**Metabolites in Plasmodium falciparum 3D7-infected human red blood cells (DMSO vehicle)**

Human red blood cells infected with the malaria parasite Plasmodium falciparum were synchronized, enriched by magnetic sorting at roughly 24 hours after invasion (trophozoite stage), and exposed to the DMSO vehicle for 2.5 hours. Polar metabolites were then extracted in cold methanol and measured by targeted LC-MS in negative ion mode. Each extract holds metabolites of both the host red cell and the parasite growing inside it.

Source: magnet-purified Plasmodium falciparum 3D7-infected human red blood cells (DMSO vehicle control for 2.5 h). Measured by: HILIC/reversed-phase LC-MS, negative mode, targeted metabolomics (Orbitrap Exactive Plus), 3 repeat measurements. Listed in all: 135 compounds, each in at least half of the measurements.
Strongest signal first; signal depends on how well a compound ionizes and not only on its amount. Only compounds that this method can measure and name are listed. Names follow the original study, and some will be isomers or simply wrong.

Glutamic acid
2,3-Bisphosphoglyceric acid
dGTP or ATP
Malic acid
Aspartic acid
Lactic acid
Glutathione
Glycerol 3-phosphate
Leucine
Isoleucine
Succinic acid or Methylmalonic acid
UTP
N-Carbamoylaspartic acid
Pyroglutamic acid
Glutathione disulfide
2-Oxoglutaric acid
dGDP or ADP
UMP
3-Phosphoglyceric acid
Pro-Asp
Glutamine
Cytidine
Tyrosine
Phenylalanine
Gluconic acid
IMP
Maleic acid
Fumaric acid
CTP
UDP-glucose
NAD+
Fructose 1,6-bisphosphate
dGMP or AMP
Valine
4-Phosphopantothenic acid
Fructose 6-phosphate
Glucose 1-phosphate
Hexose phosphate
5-Aminopentanoic acid
CDP-ethanolamine
Citramalic acid
dTTP
UDP-N-acetylglucosamine
Pipecolic acid
UDP
Asparagine
NADP+
Phosphoenolpyruvic acid
GMP
6-Phosphogluconic acid
Ribulose 5-phosphate
Methionine
Pyruvic acid
GTP
dATP
Dihydroxyacetone phosphate
Phosphoserine
PRPP
Hypoxanthine
Sedoheptulose 1-phosphate or Sedoheptulose 7-phosphate
Ribose phosphate
Ribose 5-phosphate
GABA
NADPH
Threonine or Homoserine
GDP
dCTP
CMP
Deoxyuridine
Tryptophan
Pro-Glu
Gluconolactone
Hydroxyproline or Aminolevulinic acid
N-Acetylalanine
Histidine
Serine
N-Acetylglutamic acid
Pro-Glu-Glu
Hexose
Lysine
CDP
Proline
Arginine
Nicotinic acid
Sedoheptulose 1,7-bisphosphate
Octulose phosphate
Alanine or Sarcosine
dTDP
4-Pyridoxic acid
S-Adenosylhomocysteine
Orotic acid
myo-Inositol
Thiamine
UDP-glucuronic acid
Pantothenic acid
Pro-Val-Asn-Phe
Pyridoxine
Dihydroorotic acid
Guanine
Acetyl-CoA
Octulose bisphosphate
Folic acid
XMP
dCMP
Thiamine pyrophosphate
N-Acetylglucosamine 1-phosphate or N-Acetylglucosamine 6-phosphate
N-Acetylaspartic acid
N-Acetylornithine
dTMP
Xanthosine
dCDP
Taurine
Leu-Asp
CoA
Glucosamine 1-phosphate or Glucosamine 6-phosphate
Acetyllysine
dAMP
Inosine
Glyceric acid
Adenine
Pyrophosphate
Pro-Glu-Glu-Lys
CDP-choline
Argininosuccinic acid
ADP-glucose
2-Dehydrogluconic acid
N-Acetylglutamine
Creatine
FAD
NADH
NMN
IDP
Succinyl-CoA or Methylmalonyl-CoA
4-Phosphopantetheine
Kynurenine

The most abundant signals include glutamate, 2,3-bisphosphoglycerate, dGTP or ATP, malate, aspartate, lactate and glutathione. 2,3-Bisphosphoglycerate is a hallmark of the red cell, where it regulates hemoglobin oxygen affinity, while short peptides such as Pro-Asp come from the parasite's digestion of host hemoglobin. Because host and parasite pools are extracted together, a metabolite cannot be assigned to either organism from these data alone.